Plasmodium falciparum PF3D7_0507700 (Nuclear protein localization protein 4, putative)

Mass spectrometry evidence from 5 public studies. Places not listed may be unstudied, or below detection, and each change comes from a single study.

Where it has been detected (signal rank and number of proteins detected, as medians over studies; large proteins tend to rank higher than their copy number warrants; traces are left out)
- cultured cells  #570 of 3800 (2 studies, 400 to 750)
- gametocytes  #640 of 4300 (1 study)
- stage V gametocytes  #650 of 2300 (1 study)
- asexual blood stage (Plasmodium falciparum with Homo sapiens)  #1400 of 5900 (1 study)
- cultured cells (Plasmodium falciparum with Homo sapiens)  #930 of 2500 (1 study)

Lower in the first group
- GD1 knockout vs wild type, day 5 [Plasmodium falciparum gametocytes in cultured human red blood cells]: 1.6-fold (n=5)